**Tc00.1047053506739.50 (Heat shock protein HslVU, ATPase subunit HslU, putative) in Trypanosoma cruzi [Q4DEP1]**

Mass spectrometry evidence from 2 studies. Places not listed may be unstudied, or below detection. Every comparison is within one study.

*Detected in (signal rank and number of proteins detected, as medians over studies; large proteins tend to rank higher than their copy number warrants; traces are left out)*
* cultured cells | #150 of 3200 (1 study)
* amastigotes | #330 of 4700 (1 study)
* trypomastigotes | #550 of 3400 (1 study)
* cultured cells (Trypanosoma cruzi with Rattus norvegicus) | #610 of 3100 (1 study)
* epimastigotes | #1000 of 7500 (1 study)

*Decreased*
* metacyclic trypomastigotes vs epimastigotes — Trypanosoma cruzi Sylvio X10 metacyclic trypomastigotes purified from culture vs Trypanosoma cruzi Sylvio X10 epimastigotes from axenic culture — 1.6× (n=4)
* amastigotes vs epimastigotes — Trypanosoma cruzi Sylvio X10 amastigotes purified from infected H9-C2 cardiomyocyte cultures vs Trypanosoma cruzi Sylvio X10 epimastigotes from axenic culture — 2.9× (n=4)
* cell-derived trypomastigotes vs epimastigotes — Trypanosoma cruzi Sylvio X10 cell culture-derived trypomastigotes from infected H9-C2 cardiomyocyte cultures vs Trypanosoma cruzi Sylvio X10 epimastigotes from axenic culture — 2.1× (n=4)